# Rbf2 – RE32990p, Drosophila melanogaster [Q9VF04]

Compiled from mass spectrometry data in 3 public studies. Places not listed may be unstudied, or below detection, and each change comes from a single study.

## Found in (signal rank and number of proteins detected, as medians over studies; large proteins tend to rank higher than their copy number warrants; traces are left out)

- prepupa: rank 2400 of 6900 (1 study)

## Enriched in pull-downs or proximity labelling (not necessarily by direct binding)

- meta-loop anchor L34_A39 DNA vs control DNA pull-down, in DNA pull-downs of in vitro assembled chromatin from Drosophila melanogaster embryo extract incubated with adult head nuclear extract: quantified only in anchor L34_A39 (n=3)
- meta-loop anchor L34_A42 DNA vs control DNA pull-down, in DNA pull-downs of in vitro assembled chromatin from Drosophila melanogaster embryo extract incubated with adult head nuclear extract: quantified only in anchor L34_A42 (n=3)
- hangover-GFP anti-GFP IP vs untagged control anti-GFP IP, in nuclear extracts of Drosophila S2 cells: quantified only in hangover-GFP IP (n=3)